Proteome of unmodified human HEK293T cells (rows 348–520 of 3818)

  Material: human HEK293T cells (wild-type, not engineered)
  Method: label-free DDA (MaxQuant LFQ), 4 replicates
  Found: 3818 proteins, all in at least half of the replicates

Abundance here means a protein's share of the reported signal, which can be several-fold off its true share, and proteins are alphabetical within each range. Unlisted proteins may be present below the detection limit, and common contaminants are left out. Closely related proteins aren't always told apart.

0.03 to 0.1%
{"symbol": "ABCE1", "protein id": "P61221", "protein name": "ATP-binding cassette sub-family E member 1"}
{"symbol": "ACADM", "protein id": "P11310", "protein name": "Medium-chain specific acyl-CoA dehydrogenase, mitochondrial"}
{"symbol": "ACAT2", "protein id": "Q9BWD1", "protein name": "Acetyl-CoA acetyltransferase, cytosolic"}
{"symbol": "ACO2", "protein id": "Q99798", "protein name": "Aconitate hydratase, mitochondrial"}
{"symbol": "ACTR1A", "protein id": "P61163", "protein name": "Alpha-centractin"}
{"symbol": "ADH5", "protein id": "P11766", "protein name": "Alcohol dehydrogenase class-3"}
{"symbol": "AHSA1", "protein id": "O95433", "protein name": "Activator of 90 kDa heat shock protein ATPase homolog 1"}
{"symbol": "ALYREF", "protein id": "Q86V81", "protein name": "THO complex subunit 4"}
{"symbol": "ANP32B", "protein id": "Q92688", "protein name": "Acidic leucine-rich nuclear phosphoprotein 32 family member B"}
{"symbol": "APEX1", "protein id": "P27695", "protein name": "DNA repair nuclease/redox regulator APEX1"}
{"symbol": "APRT", "protein id": "P07741", "protein name": "Adenine phosphoribosyltransferase"}
{"symbol": "BCLAF1", "protein id": "Q9NYF8", "protein name": "Bcl-2-associated transcription factor 1"}
{"symbol": "BUB3", "protein id": "O43684", "protein name": "Mitotic checkpoint protein BUB3"}
{"symbol": "CALU", "protein id": "O43852", "protein name": "Calumenin"}
{"symbol": "CAP1", "protein id": "Q01518", "protein name": "Adenylyl cyclase-associated protein 1"}
{"symbol": "CAPZA1", "protein id": "P52907", "protein name": "F-actin-capping protein subunit alpha-1"}
{"symbol": "CBR1", "protein id": "P16152", "protein name": "Carbonyl reductase [NADPH] 1"}
{"symbol": "CBX3", "protein id": "Q13185", "protein name": "Chromobox protein homolog 3"}
{"symbol": "CDC5L", "protein id": "Q99459", "protein name": "Cell division cycle 5-like protein"}
{"symbol": "CDK1", "protein id": "P06493", "protein name": "Cyclin-dependent kinase 1"}
{"symbol": "CHORDC1", "protein id": "Q9UHD1", "protein name": "Cysteine and histidine-rich domain-containing protein 1"}
{"symbol": "CKAP4", "protein id": "Q07065", "protein name": "Cytoskeleton-associated protein 4"}
{"symbol": "CKAP5", "protein id": "Q14008", "protein name": "Cytoskeleton-associated protein 5"}
{"symbol": "COPB1", "protein id": "P53618", "protein name": "Coatomer subunit beta"}
{"symbol": "COPB2", "protein id": "P35606", "protein name": "Coatomer subunit beta'"}
{"symbol": "CPNE3", "protein id": "O75131", "protein name": "Copine-3"}
{"symbol": "CSDE1", "protein id": "O75534", "protein name": "Cold shock domain-containing protein E1"}
{"symbol": "CTTN", "protein id": "Q14247", "protein name": "Src substrate cortactin"}
{"symbol": "DIS3", "protein id": "Q9Y2L1", "protein name": "Exosome complex exonuclease RRP44"}
{"symbol": "DNAJA1", "protein id": "P31689", "protein name": "DnaJ homolog subfamily A member 1"}
{"symbol": "DNAJC8", "protein id": "O75937", "protein name": "DnaJ homolog subfamily C member 8"}
{"symbol": "EIF3B", "protein id": "P55884", "protein name": "Eukaryotic translation initiation factor 3 subunit B"}
{"symbol": "EIF3F", "protein id": "O00303", "protein name": "Eukaryotic translation initiation factor 3 subunit F"}
{"symbol": "EIF3I", "protein id": "Q13347", "protein name": "Eukaryotic translation initiation factor 3 subunit I"}
{"symbol": "EIF3L", "protein id": "Q9Y262", "protein name": "Eukaryotic translation initiation factor 3 subunit L"}
{"symbol": "EIF4B", "protein id": "P23588", "protein name": "Eukaryotic translation initiation factor 4B"}
{"symbol": "EIF5B", "protein id": "O60841", "protein name": "Eukaryotic translation initiation factor 5B"}
{"symbol": "EPB41L2", "protein id": "O43491", "protein name": "Band 4.1-like protein 2"}
{"symbol": "ERH", "protein id": "P84090", "protein name": "Enhancer of rudimentary homolog"}
{"symbol": "ESD", "protein id": "P10768", "protein name": "S-formylglutathione hydrolase"}
{"symbol": "ETF1", "protein id": "P62495", "protein name": "Eukaryotic peptide chain release factor subunit 1"}
{"symbol": "ETFA", "protein id": "P13804", "protein name": "Electron transfer flavoprotein subunit alpha, mitochondrial"}
{"symbol": "FARSB", "protein id": "Q9NSD9", "protein name": "Phenylalanine--tRNA ligase beta subunit"}
{"symbol": "FBL", "protein id": "P22087", "protein name": "rRNA 2'-O-methyltransferase fibrillarin"}
{"symbol": "FEN1", "protein id": "P39748", "protein name": "Flap endonuclease 1"}
{"symbol": "FHL1", "protein id": "Q13642", "protein name": "Four and a half LIM domains protein 1"}
{"symbol": "FKBP3", "protein id": "Q00688", "protein name": "Peptidyl-prolyl cis-trans isomerase FKBP3"}
{"symbol": "FMC1/LUC7L2", "protein id": "Q96HJ9", "protein name": "Protein FMC1 homolog"}
{"symbol": "FUBP1", "protein id": "Q96AE4", "protein name": "Far upstream element-binding protein 1"}
{"symbol": "GCN1", "protein id": "Q92616", "protein name": "Stalled ribosome sensor GCN1"}
{"symbol": "GLUD1/GLUD2", "protein id": "P00367", "protein name": "Glutamate dehydrogenase 1, mitochondrial"}
{"symbol": "GNB1", "protein id": "P62873", "protein name": "Guanine nucleotide-binding protein G(I)/G(S)/G(T) subunit beta-1"}
{"symbol": "GSPT1", "protein id": "P15170", "protein name": "Eukaryotic peptide chain release factor GTP-binding subunit ERF3A"}
{"symbol": "GTF2I", "protein id": "P78347", "protein name": "General transcription factor II-I"}
{"symbol": "H1-4", "protein id": "P10412", "protein name": "Histone H1.4"}
{"symbol": "H3C1/H3-4", "protein id": "P68431", "protein name": "Histone H3.1"}
{"symbol": "HADH", "protein id": "Q16836", "protein name": "Hydroxyacyl-coenzyme A dehydrogenase, mitochondrial"}
{"symbol": "HADHA", "protein id": "P40939", "protein name": "Trifunctional enzyme subunit alpha, mitochondrial"}
{"symbol": "HADHB", "protein id": "P55084", "protein name": "Trifunctional enzyme subunit beta, mitochondrial"}
{"symbol": "HMGB3", "protein id": "O15347", "protein name": "High mobility group protein B3"}
{"symbol": "HMGN1", "protein id": "P05114", "protein name": "Non-histone chromosomal protein HMG-14"}
{"symbol": "HNRNPH3", "protein id": "P31942", "protein name": "Heterogeneous nuclear ribonucleoprotein H3"}
{"symbol": "HSD17B10", "protein id": "Q99714", "protein name": "3-hydroxyacyl-CoA dehydrogenase type-2"}
{"symbol": "HSD17B4", "protein id": "P51659", "protein name": "Peroxisomal multifunctional enzyme type 2"}
{"symbol": "HSPA4L", "protein id": "O95757", "protein name": "Heat shock 70 kDa protein 4L"}
{"symbol": "IDH2", "protein id": "P48735", "protein name": "Isocitrate dehydrogenase [NADP], mitochondrial"}
{"symbol": "IPO7", "protein id": "O95373", "protein name": "Importin-7"}
{"symbol": "IRS4", "protein id": "O14654", "protein name": "Insulin receptor substrate 4"}
{"symbol": "KARS1", "protein id": "Q15046", "protein name": "Lysine--tRNA ligase"}
{"symbol": "KPNA2", "protein id": "P52292", "protein name": "Importin subunit alpha-1"}
{"symbol": "LMNA", "protein id": "P02545", "protein name": "Prelamin-A/C"}
{"symbol": "MACROH2A1", "protein id": "O75367", "protein name": "Core histone macro-H2A.1"}
{"symbol": "MAGOHB", "protein id": "Q96A72", "protein name": "Protein mago nashi homolog 2"}
{"symbol": "MAPRE1", "protein id": "Q15691", "protein name": "Microtubule-associated protein RP/EB family member 1"}
{"symbol": "MCM3", "protein id": "P25205", "protein name": "DNA replication licensing factor MCM3"}
{"symbol": "MCM5", "protein id": "P33992", "protein name": "DNA replication licensing factor MCM5"}
{"symbol": "MTPN", "protein id": "P58546", "protein name": "Myotrophin"}
{"symbol": "NAA15", "protein id": "Q9BXJ9", "protein name": "N-alpha-acetyltransferase 15, NatA auxiliary subunit"}
{"symbol": "NAP1L1", "protein id": "P55209", "protein name": "Nucleosome assembly protein 1-like 1"}
{"symbol": "NAP1L4", "protein id": "Q99733", "protein name": "Nucleosome assembly protein 1-like 4"}
{"symbol": "NOLC1", "protein id": "Q14978", "protein name": "Nucleolar and coiled-body phosphoprotein 1"}
{"symbol": "NUDT5", "protein id": "Q9UKK9", "protein name": "ADP-sugar pyrophosphatase"}
{"symbol": "NUMA1", "protein id": "Q14980", "protein name": "Nuclear mitotic apparatus protein 1"}
{"symbol": "OLA1", "protein id": "Q9NTK5", "protein name": "Obg-like ATPase 1"}
{"symbol": "OTUB1", "protein id": "Q96FW1", "protein name": "Ubiquitin thioesterase OTUB1"}
{"symbol": "PDCD5", "protein id": "O14737", "protein name": "Programmed cell death protein 5"}
{"symbol": "PDHA1", "protein id": "P08559", "protein name": "Pyruvate dehydrogenase E1 component subunit alpha, somatic form, mitochondrial"}
{"symbol": "PDHB", "protein id": "P11177", "protein name": "Pyruvate dehydrogenase E1 component subunit beta, mitochondrial"}
{"symbol": "PDLIM1", "protein id": "O00151", "protein name": "PDZ and LIM domain protein 1"}
{"symbol": "PGM1", "protein id": "P36871", "protein name": "Phosphoglucomutase-1"}
{"symbol": "PNP", "protein id": "P00491", "protein name": "Purine nucleoside phosphorylase"}
{"symbol": "PRDX5", "protein id": "P30044", "protein name": "Peroxiredoxin-5, mitochondrial"}
{"symbol": "PRKCSH", "protein id": "P14314", "protein name": "Glucosidase 2 subunit beta"}
{"symbol": "PRMT1", "protein id": "Q99873", "protein name": "Protein arginine N-methyltransferase 1"}
{"symbol": "PSMA3", "protein id": "P25788", "protein name": "Proteasome subunit alpha type-3"}
{"symbol": "PSMA4", "protein id": "P25789", "protein name": "Proteasome subunit alpha type-4"}
{"symbol": "PSMB1", "protein id": "P20618", "protein name": "Proteasome subunit beta type-1"}
{"symbol": "PSMB5", "protein id": "P28074", "protein name": "Proteasome subunit beta type-5"}
{"symbol": "PSMC2", "protein id": "P35998", "protein name": "26S proteasome regulatory subunit 7"}
{"symbol": "PSMC4", "protein id": "P43686", "protein name": "26S proteasome regulatory subunit 6B"}
{"symbol": "PSMC5", "protein id": "P62195", "protein name": "26S proteasome regulatory subunit 8"}
{"symbol": "PSMC6", "protein id": "P62333", "protein name": "26S proteasome regulatory subunit 10B"}
{"symbol": "PSMD1", "protein id": "Q99460", "protein name": "26S proteasome non-ATPase regulatory subunit 1"}
{"symbol": "PSMD3", "protein id": "O43242", "protein name": "26S proteasome non-ATPase regulatory subunit 3"}
{"symbol": "PSMD7", "protein id": "P51665", "protein name": "26S proteasome non-ATPase regulatory subunit 7"}
{"symbol": "PUF60", "protein id": "Q9UHX1", "protein name": "Poly(U)-binding-splicing factor PUF60"}
{"symbol": "QARS1", "protein id": "P47897", "protein name": "Glutamine--tRNA ligase"}
{"symbol": "RANBP2", "protein id": "P49792", "protein name": "E3 SUMO-protein ligase RanBP2"}
{"symbol": "RBM14", "protein id": "Q96PK6", "protein name": "RNA-binding protein 14"}
{"symbol": "RCN1", "protein id": "Q15293", "protein name": "Reticulocalbin-1"}
{"symbol": "RHOA", "protein id": "P61586", "protein name": "Transforming protein RhoA"}
{"symbol": "RNPEP", "protein id": "Q9H4A4", "protein name": "Aminopeptidase B"}
{"symbol": "RPA2", "protein id": "P15927", "protein name": "Replication protein A 32 kDa subunit"}
{"symbol": "RPL13A", "protein id": "P40429", "protein name": "Large ribosomal subunit protein uL13"}
{"symbol": "RPL14", "protein id": "P50914", "protein name": "Large ribosomal subunit protein eL14"}
{"symbol": "RPL19", "protein id": "P84098", "protein name": "Large ribosomal subunit protein eL19"}
{"symbol": "RPL21", "protein id": "P46778", "protein name": "Large ribosomal subunit protein eL21"}
{"symbol": "RPL23", "protein id": "P62829", "protein name": "Large ribosomal subunit protein uL14"}
{"symbol": "RPL26", "protein id": "P61254", "protein name": "Large ribosomal subunit protein uL24"}
{"symbol": "RPL28", "protein id": "P46779", "protein name": "Large ribosomal subunit protein eL28"}
{"symbol": "RPL31", "protein id": "P62899", "protein name": "Large ribosomal subunit protein eL31"}
{"symbol": "RPL32", "protein id": "P62910", "protein name": "Large ribosomal subunit protein eL32"}
{"symbol": "RPL38", "protein id": "P63173", "protein name": "Large ribosomal subunit protein eL38"}
{"symbol": "RPLP1", "protein id": "P05386", "protein name": "Large ribosomal subunit protein P1"}
{"symbol": "RPN2", "protein id": "P04844", "protein name": "Dolichyl-diphosphooligosaccharide--protein glycosyltransferase subunit 2"}
{"symbol": "RPS15", "protein id": "P62841", "protein name": "Small ribosomal subunit protein uS19"}
{"symbol": "RPS26/RPS26P11", "protein id": "P62854", "protein name": "Small ribosomal subunit protein eS26"}
{"symbol": "RPS27", "protein id": "P42677", "protein name": "Small ribosomal subunit protein eS27"}
{"symbol": "RPS28", "protein id": "P62857", "protein name": "Small ribosomal subunit protein eS28"}
{"symbol": "RSL1D1", "protein id": "O76021", "protein name": "Ribosomal L1 domain-containing protein 1"}
{"symbol": "SAE1", "protein id": "Q9UBE0", "protein name": "SUMO-activating enzyme subunit 1"}
{"symbol": "SAFB", "protein id": "Q15424", "protein name": "Scaffold attachment factor B1"}
{"symbol": "SDHA", "protein id": "P31040", "protein name": "Succinate dehydrogenase [ubiquinone] flavoprotein subunit, mitochondrial"}
{"symbol": "SEPTIN2", "protein id": "Q15019", "protein name": "Septin-2"}
{"symbol": "SEPTIN7", "protein id": "Q16181", "protein name": "Septin-7"}
{"symbol": "SERPINH1", "protein id": "P50454", "protein name": "Serpin H1"}
{"symbol": "SF3A1", "protein id": "Q15459", "protein name": "Splicing factor 3A subunit 1"}
{"symbol": "SF3A3", "protein id": "Q12874", "protein name": "Splicing factor 3A subunit 3"}
{"symbol": "SF3B2", "protein id": "Q13435", "protein name": "Splicing factor 3B subunit 2"}
{"symbol": "SLC3A2", "protein id": "P08195", "protein name": "Amino acid transporter heavy chain SLC3A2"}
{"symbol": "SMC1A", "protein id": "Q14683", "protein name": "Structural maintenance of chromosomes protein 1A"}
{"symbol": "SMC2", "protein id": "O95347", "protein name": "Structural maintenance of chromosomes protein 2"}
{"symbol": "SMC3", "protein id": "Q9UQE7", "protein name": "Structural maintenance of chromosomes protein 3"}
{"symbol": "SMC4", "protein id": "Q9NTJ3", "protein name": "Structural maintenance of chromosomes protein 4"}
{"symbol": "SMU1", "protein id": "Q2TAY7", "protein name": "WD40 repeat-containing protein SMU1"}
{"symbol": "SNRNP70", "protein id": "P08621", "protein name": "U1 small nuclear ribonucleoprotein 70 kDa"}
{"symbol": "SNRPD2", "protein id": "P62316", "protein name": "Small nuclear ribonucleoprotein Sm D2"}
{"symbol": "SNRPD3", "protein id": "P62318", "protein name": "Small nuclear ribonucleoprotein Sm D3"}
{"symbol": "SPTBN1", "protein id": "Q01082", "protein name": "Spectrin beta chain, non-erythrocytic 1"}
{"symbol": "SRRT", "protein id": "Q9BXP5", "protein name": "Serrate RNA effector molecule homolog"}
{"symbol": "SRSF4", "protein id": "Q08170", "protein name": "Serine/arginine-rich splicing factor 4"}
{"symbol": "SRSF9", "protein id": "Q13242", "protein name": "Serine/arginine-rich splicing factor 9"}
{"symbol": "TAGLN2", "protein id": "P37802", "protein name": "Transgelin-2"}
{"symbol": "TARS1", "protein id": "P26639", "protein name": "Threonine--tRNA ligase 1, cytoplasmic"}
{"symbol": "TCOF1", "protein id": "Q13428", "protein name": "Treacle protein"}
{"symbol": "THRAP3", "protein id": "Q9Y2W1", "protein name": "Thyroid hormone receptor-associated protein 3"}
{"symbol": "TMSB10", "protein id": "P63313", "protein name": "Thymosin beta-10"}
{"symbol": "TOP2A", "protein id": "P11388", "protein name": "DNA topoisomerase 2-alpha"}
{"symbol": "TPT1", "protein id": "P13693", "protein name": "Translationally-controlled tumor protein"}
{"symbol": "TRA2B", "protein id": "P62995", "protein name": "Transformer-2 protein homolog beta"}
{"symbol": "TUBB2B", "protein id": "Q9BVA1", "protein name": "Tubulin beta-2B chain"}
{"symbol": "TUBB8", "protein id": "Q3ZCM7", "protein name": "Tubulin beta-8 chain"}
{"symbol": "TXNDC5", "protein id": "Q8NBS9", "protein name": "Thioredoxin domain-containing protein 5"}
{"symbol": "U2AF1", "protein id": "Q01081", "protein name": "Splicing factor U2AF 35 kDa subunit"}
{"symbol": "UBA2", "protein id": "Q9UBT2", "protein name": "SUMO-activating enzyme subunit 2"}
{"symbol": "UBAP2L", "protein id": "Q14157", "protein name": "Ubiquitin-associated protein 2-like"}
{"symbol": "UBE2L3/UBE2L5", "protein id": "P68036", "protein name": "Ubiquitin-conjugating enzyme E2 L3"}
{"symbol": "UPF1", "protein id": "Q92900", "protein name": "Regulator of nonsense transcripts 1"}
{"symbol": "UQCRC2", "protein id": "P22695", "protein name": "Cytochrome b-c1 complex subunit 2, mitochondrial"}
{"symbol": "VCL", "protein id": "P18206", "protein name": "Vinculin"}
{"symbol": "WARS1", "protein id": "P23381", "protein name": "Tryptophan--tRNA ligase, cytoplasmic"}
{"symbol": "WDR1", "protein id": "O75083", "protein name": "WD repeat-containing protein 1"}
{"symbol": "YWHAB", "protein id": "P31946", "protein name": "14-3-3 protein beta/alpha"}